**Trypanosoma cruzi TCDM_08622, Abnormal spindle-like microcephaly-associated protein ASH domain-containing protein**

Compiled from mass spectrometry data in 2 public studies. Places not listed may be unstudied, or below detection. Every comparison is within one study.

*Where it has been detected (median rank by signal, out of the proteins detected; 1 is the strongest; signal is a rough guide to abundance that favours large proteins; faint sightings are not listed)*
- cultured cells [rank 1300 of 3500 (2 studies, 940 to 1600)]
- cultured cells (Trypanosoma cruzi with Rattus norvegicus) [rank 2100 of 3100 (1 study)]

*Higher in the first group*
- metacyclic trypomastigotes vs epimastigotes — Trypanosoma cruzi Sylvio X10 metacyclic trypomastigotes purified from culture vs Trypanosoma cruzi Sylvio X10 epimastigotes from axenic culture — 4.2x (n=4)
- cell-derived trypomastigotes vs epimastigotes — Trypanosoma cruzi Sylvio X10 cell culture-derived trypomastigotes from infected H9-C2 cardiomyocyte cultures vs Trypanosoma cruzi Sylvio X10 epimastigotes from axenic culture — 2.7x (n=4)